# Gallus gallus Uncharacterized protein (GAPVD1)

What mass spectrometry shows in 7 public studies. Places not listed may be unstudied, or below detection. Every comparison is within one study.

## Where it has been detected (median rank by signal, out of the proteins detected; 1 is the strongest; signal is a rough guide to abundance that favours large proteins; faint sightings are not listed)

- bursa of Fabricius (Gallus gallus with Reticuloendotheliosis virus) | rank 590 of 5600 (1 study)
- DT40 cells | rank 1800 of 5100 (2 studies, 1500 to 2100)
- brain | rank 2100 of 6300 (1 study)
- liver | rank 2600 of 5300 (1 study)
- chondrogenic micromass culture | rank 3000 of 5900 (1 study)

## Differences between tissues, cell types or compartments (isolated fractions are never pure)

- Gallus gallus embryo cells; migrasomes (collagen) vs cell body: 1.5× lower (n=3)
- Gallus gallus embryo cells; migrasomes (trypsin) vs cell body: 1.5× lower (n=2)